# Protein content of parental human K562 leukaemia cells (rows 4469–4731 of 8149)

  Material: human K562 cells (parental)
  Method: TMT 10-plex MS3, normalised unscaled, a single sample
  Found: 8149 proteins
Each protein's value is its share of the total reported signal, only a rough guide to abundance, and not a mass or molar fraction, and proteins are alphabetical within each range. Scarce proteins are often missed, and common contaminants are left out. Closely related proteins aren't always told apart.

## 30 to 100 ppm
sn-1-specific diacylglycerol lipase ABHD11 (ABHD11) [Q8NFV4]; Lysophosphatidylserine lipase ABHD12 (ABHD12) [Q8N2K0]; AC079447.1 [GENCDS_ENST00000424491.5]; Actin-related protein 6 (ACTR6) [Q9GZN1]; tRNA-specific adenosine deaminase 2 (ADAT2) [Q7Z6V5]; Axin interactor, dorsalization-associated protein (AIDA) [Q96BJ3]; Ankyrin-3 (ANK3) [Q12955]; Serine/threonine-protein phosphatase 6 regulatory ankyrin repeat subunit C (ANKRD52) [Q8NB46]; AP-1 complex subunit sigma-1A (AP1S1) [P61966]; AP-4 complex subunit epsilon-1 (AP4E1) [Q9UPM8]; ADP-ribosylation factor-like protein 15 (ARL15) [Q9NXU5]; Armadillo repeat-containing X-linked protein 3 (ARMCX3) [Q9UH62]; Aryl hydrocarbon receptor nuclear translocator (ARNT) [P27540]; Histone chaperone ASF1B (ASF1B) [Q9NVP2]; Autophagy-related protein 2 homolog A (ATG2A) [Q2TAZ0]; Sodium/potassium-transporting ATPase subunit alpha-3 (ATP1A3) [P13637]; Renin receptor (ATP6AP2) [O75787]; ATR-interacting protein (ATRIP) [Q8WXE1]; Protein BANP (BANP) [Q8N9N5]; Breast cancer anti-estrogen resistance protein 1 (BCAR1) [P56945]; 2-oxoisovalerate dehydrogenase subunit beta, mitochondrial (BCKDHB) [P21953]; Transcription factor TFIIIB component B'' homolog (BDP1) [A6H8Y1]; BET1-like protein (BET1L) [Q9NYM9]; Biogenesis of lysosome-related organelles complex 1 subunit 4 (BLOC1S4) [Q9NUP1]; Biogenesis of lysosome-related organelles complex 1 subunit 5 (BLOC1S5) [Q8TDH9]; BCL2/adenovirus E1B 19 kDa protein-interacting protein 2 (BNIP2) [Q12982]; BLOC-1-related complex subunit 6 (BORCS6) [Q96GS4]; Bisphosphoglycerate mutase (BPGM) [P07738].
Lys-63-specific deubiquitinase BRCC36 (BRCC3) [P46736]; chromosome 16 open reading frame 58 (C16orf58) [GENCDS_ENST00000327237.6]; UPF0729 protein C18orf32 (C18orf32) [Q8TCD1]; Uncharacterized protein C19orf47 (C19orf47) [Q8N9M1]; chromosome 19 open reading frame 70 (C19orf70) [GENCDS_ENST00000587950.5]; UPF0489 protein C5orf22 (C5orf22) [Q49AR2]; Carbonic anhydrase 1 (CA1) [P00915]; Calcium/calmodulin-dependent protein kinase kinase 2 (CAMKK2) [Q96RR4]; Guided entry of tail-anchored proteins factor CAMLG (CAMLG) [P49069]; CD109 antigen (CD109) [Q6YHK3]; Leukocyte surface antigen CD47 (CD47) [Q08722]; Anaphase-promoting complex subunit CDC26 (CDC26) [Q8NHZ8]; Ubiquitin-conjugating enzyme E2 R1 (CDC34) [P49427]; Major centromere autoantigen B (CENPB) [P07199]; Protein Churchill (CHURC1) [Q8WUH1]; Polyribonucleotide 5'-hydroxyl-kinase Clp1 (CLP1) [Q92989]; COMM domain-containing protein 10 (COMMD10) [Q9Y6G5]; COMM domain-containing protein 4 (COMMD4) [Q9H0A8]; 2-methoxy-6-polyprenyl-1,4-benzoquinol methylase, mitochondrial (COQ5) [Q5HYK3]; Ubiquinone biosynthesis protein COQ9, mitochondrial (COQ9) [O75208]; Cytochrome c oxidase subunit 7C, mitochondrial (COX7C) [P15954]; Copine-2 (CPNE2) [Q96FN4]; Beta/gamma crystallin domain-containing protein 1 (CRYBG1) [Q9Y4K1]; CBP80/20-dependent translation initiation factor (CTIF) [O43310]; Cytoplasmic tRNA 2-thiolation protein 1 (CTU1) [Q7Z7A3]; Dolichyl-diphosphooligosaccharide--protein glycosyltransferase subunit DAD1 (DAD1) [P61803]; Dynactin subunit 5 (DCTN5) [Q9BTE1]; dCTP pyrophosphatase 1 (DCTPP1) [Q9H773].
Dehydrogenase/reductase SDR family member 7B (DHRS7B) [Q6IAN0]; Probable ATP-dependent RNA helicase DHX35 (DHX35) [Q9H5Z1]; DnaJ homolog subfamily C member 16 (DNAJC16) [Q9Y2G8]; E3 ubiquitin-protein ligase DTX3L (DTX3L) [Q8TDB6]; Dual specificity protein phosphatase 12 (DUSP12) [Q9UNI6]; Extracellular matrix protein 1 (ECM1) [Q16610]; Probable RNA-binding protein EIF1AD (EIF1AD) [Q8N9N8]; Very long chain fatty acid elongase 5 (ELOVL5) [Q9NYP7]; ER membrane protein complex subunit 3 (EMC3) [Q9P0I2]; Endonuclease domain-containing 1 protein (ENDOD1) [O94919]; Mitochondrial enolase superfamily member 1 (ENOSF1) [Q7L5Y1]; Transcription and mRNA export factor ENY2 (ENY2) [Q9NPA8]; Band 4.1-like protein 1 (EPB41L1) [Q9H4G0]; FAS-associated death domain protein (FADD) [Q13158]; Oxaloacetate tautomerase FAHD1, mitochondrial (FAHD1) [Q6P587]; family with sequence similarity 102 member B (FAM102B) [GENCDS_ENST00000370035.7]; family with sequence similarity 49 member A (FAM49A) [GENCDS_ENST00000381323.7]; Protein FAM83D (FAM83D) [Q9H4H8]; Folylpolyglutamate synthase, mitochondrial (FPGS) [Q05932]; glucosylceramidase beta (GBA) [GENCDS_ENST00000327247.9]; Guanine nucleotide-binding protein G(q) subunit alpha (GNAQ) [P50148]; GPALPP motifs-containing protein 1 (GPALPP1) [Q8IXQ4]; G patch domain-containing protein 1 (GPATCH1) [Q9BRR8]; Putative GTP-binding protein 6 (GTPBP6) [O43824]; E3 ISG15--protein ligase HERC5 (HERC5) [Q9UII4]; Hypoxia-inducible factor 1-alpha inhibitor (HIF1AN) [Q9NWT6]; histone cluster 2 H3 pseudogene 2 (HIST2H3PS2) [GENCDS_ENST00000392948.3]; BLOC-2 complex member HPS6 (HPS6) [Q86YV9].
Sarcoplasmic reticulum histidine-rich calcium-binding protein (HRC) [P23327]; 3-keto-steroid reductase/17-beta-hydroxysteroid dehydrogenase 7 (HSD17B7) [P56937]; Islet cell autoantigen 1 (ICA1) [Q05084]; Pro-interleukin-16 (IL16) [Q14005]; IQ calmodulin-binding motif-containing protein 1 (IQCB1) [Q15051]; Iron-sulfur cluster assembly 2 homolog, mitochondrial (ISCA2) [Q86U28]; Integrin alpha-IIb (ITGA2B) [P08514]; Isovaleryl-CoA dehydrogenase, mitochondrial (IVD) [P26440]; Protein Jumonji (JARID2) [Q92833]; Transcription factor JunD (JUND) [P17535]; Voltage-gated potassium channel subunit beta-2 (KCNAB2) [Q13303]; BTB/POZ domain-containing protein KCTD3 (KCTD3) [Q9Y597]; ER lumen protein-retaining receptor 1 (KDELR1) [P24390]; Ketohexokinase (KHK) [P50053]; Protein KHNYN (KHNYN) [O15037]; KIAA1468 [GENCDS_ENST00000644646.1]; Ragulator complex protein LAMTOR3 (LAMTOR3) [Q9UHA4]; Lysocardiolipin acyltransferase 1 (LCLAT1) [Q6UWP7]; Protein lin-7 homolog C (LIN7C) [Q9NUP9]; Lethal(2) giant larvae protein homolog 1 (LLGL1) [Q15334]; VIP36-like protein (LMAN2L) [Q9H0V9]; Acyl-CoA:lysophosphatidylglycerol acyltransferase 1 (LPGAT1) [Q92604]; U6 snRNA-associated Sm-like protein LSm1 (LSM1) [O15116]; Alpha-mannosidase 2x (MAN2A2) [P49641]; Methionine--tRNA ligase, mitochondrial (MARS2) [Q96GW9]; Myc-associated zinc finger protein (MAZ) [P56270]; Methyl-CpG-binding domain protein 4 (MBD4) [O95243]; Mediator of RNA polymerase II transcription subunit 13-like (MED13L) [Q71F56].
Mediator of RNA polymerase II transcription subunit 18 (MED18) [Q9BUE0]; Mediator of RNA polymerase II transcription subunit 30 (MED30) [Q96HR3]; Mediator of RNA polymerase II transcription subunit 8 (MED8) [Q96G25]; tRNA (guanine-N(7)-)-methyltransferase (METTL1) [Q9UBP6]; ER membrane protein complex subunit 5 (MMGT1) [Q8N4V1]; Meiotic nuclear division protein 1 homolog (MND1) [Q9BWT6]; Molybdenum cofactor biosynthesis protein 1 (MOCS1) [Q9NZB8]; Mitochondrial pyruvate carrier 1 (MPC1) [Q9Y5U8]; DNA-3-methyladenine glycosylase (MPG) [P29372]; MRG/MORF4L-binding protein (MRGBP) [Q9NV56]; Large ribosomal subunit protein uL16m (MRPL16) [Q9NX20]; Large ribosomal subunit protein bL21m (MRPL21) [Q7Z2W9]; Large ribosomal subunit protein bL32m (MRPL32) [Q9BYC8]; Small ribosomal subunit protein uS11m (MRPS11) [P82912]; Small ribosomal subunit protein bS21m (MRPS21) [P82921]; ATP synthase F(0) complex subunit 8 (MT-ATP8) [P03928]; 5-formyltetrahydrofolate cyclo-ligase (MTHFS) [P49914]; Phosphatidylinositol-3-phosphate phosphatase MTMR1 (MTMR1) [Q13613]; Phosphatidylinositol-3,5-bisphosphate 3-phosphatase MTMR2 (MTMR2) [Q13614]; Methionine synthase reductase (MTRR) [Q9UBK8]; Myb-related protein B (MYBL2) [P10244]; Myosin light chain 6B (MYL6B) [P14649]; Unconventional myosin-XVIIIb (MYO18B) [Q8IUG5]; Arylamine N-acetyltransferase 1 (NAT1) [P18440]; Nuclear receptor coactivator 1 (NCOA1) [Q15788]; Natural cytotoxicity triggering receptor 3 ligand 1 (NCR3LG1) [Q68D85]; NADH dehydrogenase [ubiquinone] 1 alpha subcomplex subunit 3 (NDUFA3) [O95167]; NADH dehydrogenase [ubiquinone] 1 subunit C1, mitochondrial (NDUFC1) [O43677].
Serine/threonine-protein kinase Nek7 (NEK7) [Q8TDX7]; Sialidase-1 (NEU1) [Q99519]; Nuclear factor 1 A-type (NFIA) [Q12857]; Nuclear factor 1 C-type (NFIC) [P08651]; NF-kappa-B inhibitor epsilon (NFKBIE) [O00221]; Nuclear receptor-binding factor 2 (NRBF2) [Q96F24]; Kinetochore-associated protein NSL1 homolog (NSL1) [Q96IY1]; Cytosolic Fe-S cluster assembly factor NUBP1 (NUBP1) [P53384]; U8 snoRNA-decapping enzyme (NUDT16) [Q96DE0]; poly(A) RNA polymerase D4, non-canonical (PAPD4) [GENCDS_ENST00000423041.6]; Protein mono-ADP-ribosyltransferase PARP12 (PARP12) [Q9H0J9]; Pre-B-cell leukemia transcription factor 2 (PBX2) [P40425]; Phosducin-like protein (PDCL) [Q13371]; p53 and DNA damage-regulated protein 1 (PDRG1) [Q9NUG6]; Peroxisomal trans-2-enoyl-CoA reductase (PECR) [Q9BY49]; Peroxisomal biogenesis factor 3 (PEX3) [P56589]; Phosphatase and actin regulator 2 (PHACTR2) [O75167]; PHD finger protein 21A (PHF21A) [Q96BD5]; Phosphorylase b kinase regulatory subunit alpha, liver isoform (PHKA2) [P46019]; Phosphorylase b kinase gamma catalytic chain, liver/testis isoform (PHKG2) [P15735]; Pirin (PIR) [O00625]; E3 ubiquitin-protein ligase Praja-2 (PJA2) [O43164]; Pleckstrin homology domain-containing family F member 2 (PLEKHF2) [Q9H8W4]; Phosphomevalonate kinase (PMVK) [Q15126]; Liprin-alpha-3 (PPFIA3) [O75145]; Proline and serine-rich protein 2 (PROSER2) [Q86WR7]; Proteasome subunit beta type-8 (PSMB8) [P28062]; Homologous-pairing protein 2 homolog (PSMC3IP) [Q9P2W1].
Proteasome assembly chaperone 4 (PSMG4) [Q5JS54]; Polypyrimidine tract-binding protein 2 (PTBP2) [Q9UKA9]; Tyrosine-protein phosphatase non-receptor type 9 (PTPN9) [P43378]; Pituitary tumor-transforming gene 1 protein-interacting protein (PTTG1IP) [P53801]; tRNA pseudouridine synthase Pus10 (PUS10) [Q3MIT2]; PX domain-containing protein kinase-like protein (PXK) [Q7Z7A4]; Ras-related protein Rab-11B (RAB11B) [Q15907]; Ras-related protein Rab-6B (RAB6B) [Q9NRW1]; Geranylgeranyl transferase type-2 subunit beta (RABGGTB) [P53611]; Cell cycle checkpoint protein RAD17 (RAD17) [O75943]; Ran-binding protein 10 (RANBP10) [Q6VN20]; RAS protein activator like-3 (RASAL3) [Q86YV0]; RanBP-type and C3HC4-type zinc finger-containing protein 1 (RBCK1) [Q9BYM8]; RNA binding protein fox-1 homolog 2 (RBFOX2) [O43251]; Putative RNA-binding protein 15B (RBM15B) [Q8NDT2]; E3 ubiquitin-protein ligase RBX1 (RBX1) [P62877]; RING finger and CHY zinc finger domain-containing protein 1 (RCHY1) [Q96PM5]; All-trans-retinol 13,14-reductase (RETSAT) [Q6NUM9]; Ribosomal oxygenase 2 (RIOX2) [Q8IUF8]; Zinc finger protein Rlf (RLF) [Q13129]; E3 ubiquitin-protein ligase RNF187 (RNF187) [Q5TA31]; E3 ubiquitin-protein ligase RNF31 (RNF31) [Q96EP0]; RNA-binding region-containing protein 3 (RNPC3) [Q96LT9]; Ribonuclease P protein subunit p38 (RPP38) [P78345]; Ribosomal protein S6 kinase alpha-5 (RPS6KA5) [O75582]; RWD domain-containing protein 4 (RWDD4) [Q6NW29]; Retinoic acid receptor RXR-beta (RXRB) [P28702]; Protein Smaug homolog 2 (SAMD4B) [Q5PRF9].
Histone deacetylase complex subunit SAP130 (SAP130) [Q9H0E3]; Protein SCAI (SCAI) [Q8N9R8]; Secretory carrier-associated membrane protein 2 (SCAMP2) [O15127]; Secretory carrier-associated membrane protein 4 (SCAMP4) [Q969E2]; Semaphorin-4C (SEMA4C) [Q9C0C4]; Sentrin-specific protease 6 (SENP6) [Q9GZR1]; NAD-dependent protein deacylase sirtuin-6 (SIRT6) [Q8N6T7]; Spindle and kinetochore-associated protein 2 (SKA2) [Q8WVK7]; Histone RNA hairpin-binding protein (SLBP) [Q14493]; Mitochondrial adenyl nucleotide antiporter SLC25A25 (SLC25A25) [Q6KCM7]; Mitochondrial glutathione transporter SLC25A40 (SLC25A40) [Q8TBP6]; Solute carrier family 38 member 10 (SLC38A10) [Q9HBR0]; Stromal membrane-associated protein 1 (SMAP1) [Q8IYB5]; Smad nuclear-interacting protein 1 (SNIP1) [Q8TAD8]; Small nuclear ribonucleoprotein F (SNRPF) [P62306]; Suppressor of cytokine signaling 2 (SOCS2) [O14508]; Signal peptidase complex subunit 1 (SPCS1) [Q9Y6A9]; Serine/threonine-protein kinase STK11 (STK11) [Q15831]; Syntaxin-17 (STX17) [P56962]; Transcription elongation factor SPT4 (SUPT4H1) [P63272]; TAF5-like RNA polymerase II p300/CBP-associated factor-associated factor 65 kDa subunit 5L (TAF5L) [O75529]; Transcription initiation factor TFIID subunit 9 (TAF9) [Q16594]; T-cell acute lymphocytic leukemia protein 1 (TAL1) [P17542]; Antigen peptide transporter 2 (TAP2) [Q03519]; Transcription factor 12 (TCF12) [Q99081]; Testis-expressed protein 30 (TEX30) [Q5JUR7]; Mitochondrial import inner membrane translocase subunit Tim17-B (TIMM17B) [O60830]; TMED7-TICAM2 readthrough (TMED7-TICAM2) [GENCDS_ENST00000282382.8].
Transmembrane protein 120A (TMEM120A) [Q9BXJ8]; Transmembrane protein 263 (TMEM263) [Q8WUH6]; Transmembrane protein 70, mitochondrial (TMEM70) [Q9BUB7]; Tropomodulin-2 (TMOD2) [Q9NZR1]; Toll-interacting protein (TOLLIP) [Q9H0E2]; Mitochondrial import receptor subunit TOM40B (TOMM40L) [Q969M1]; Torsin-3A (TOR3A) [Q9H497]; Tumor protein D52 (TPD52) [P55327]; EKC/KEOPS complex subunit TPRKB (TPRKB) [Q9Y3C4]; Trafficking protein particle complex subunit 10 (TRAPPC10) [P48553]; Trafficking protein particle complex subunit 2 (TRAPPC2) [P0DI81]; Trafficking protein particle complex subunit 5 (TRAPPC5) [Q8IUR0]; Trafficking protein particle complex subunit 6B (TRAPPC6B) [Q86SZ2]; TP53-regulated inhibitor of apoptosis 1 (TRIAP1) [O43715]; E3 ubiquitin-protein ligase TRIM65 (TRIM65) [Q6PJ69]; TRIO and F-actin-binding protein (TRIOBP) [Q9H2D6]; tRNA (adenine(58)-N(1))-methyltransferase, mitochondrial (TRMT61B) [Q9BVS5]; Tetraspanin-13 (TSPAN13) [O95857]; translocator protein (TSPO) [GENCDS_ENST00000337554.7]; Testis-specific Y-encoded-like protein 1 (TSPYL1) [Q9H0U9]; TWIST neighbor (TWISTNB) [GENCDS_ENST00000222567.5]; Thioredoxin-like protein 4B (TXNL4B) [Q9NX01]; Ubiquitin-conjugating enzyme E2 S (UBE2S) [Q16763]; Ubiquitin-fold modifier 1 (UFM1) [P61960]; Netrin receptor UNC5B (UNC5B) [Q8IZJ1]; RING finger protein unkempt homolog (UNK) [Q9C0B0]; Protein UXT (UXT) [Q9UBK9]; Vacuolar protein sorting-associated protein 26C (VPS26C) [O14972].
Vacuolar protein sorting-associated protein 37A (VPS37A) [Q8NEZ2]; WD repeat-containing protein 55 (WDR55) [Q9H6Y2]; WD and tetratricopeptide repeats protein 1 (WDTC1) [Q8N5D0]; Xyloside xylosyltransferase 1 (XXYLT1) [Q8NBI6]; Xylulose kinase (XYLB) [O75191]; Transcriptional regulator Kaiso (ZBTB33) [Q86T24]; AN1-type zinc finger protein 1 (ZFAND1) [Q8TCF1]; E3 ubiquitin-protein ligase ZFP91 (ZFP91) [Q96JP5]; Zinc finger protein ZFPM1 (ZFPM1) [Q8IX07]; Zinc finger protein 22 (ZNF22) [P17026]; Zinc finger protein 280D (ZNF280D) [Q6N043].